## Rattus norvegicus HECT-type E3 ubiquitin transferase (Hecw2)

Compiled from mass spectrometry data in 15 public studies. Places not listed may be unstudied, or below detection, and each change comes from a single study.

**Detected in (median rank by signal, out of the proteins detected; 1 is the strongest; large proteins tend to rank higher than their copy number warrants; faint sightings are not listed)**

- nucleus accumbens; rank 2300 of 5900 (2 studies, 1800 to 2700)
- brain; rank 2400 of 6100 (2 studies, 1800 to 3100)
- hippocampus; rank 2600 of 6800 (4 studies, 550 to 3200)
- frontal cortex; rank 2600 of 5800 (2 studies, 2500 to 2700)
- cerebral cortex; rank 2500 of 3900 (1 study)
- cortical neurons; rank 3000 of 4700 (1 study)
- heart; rank 4400 of 6700 (1 study)
- spinal cord; rank 4600 of 6700 (2 studies, 4300 to 4900)
- INS-1E cells; rank 5700 of 10000 (1 study)

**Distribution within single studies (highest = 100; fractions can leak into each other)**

- fractions of INS-1E cells: cytoplasm 100, whole 34, nucleus 18, membranes 10

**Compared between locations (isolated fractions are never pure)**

- Rattus norvegicus INS-1E cells | cytoplasm vs total lysate | 2.3x higher (n=3)
- Rattus norvegicus INS-1E cells | membrane fraction vs total lysate | 3.4x lower (n=3)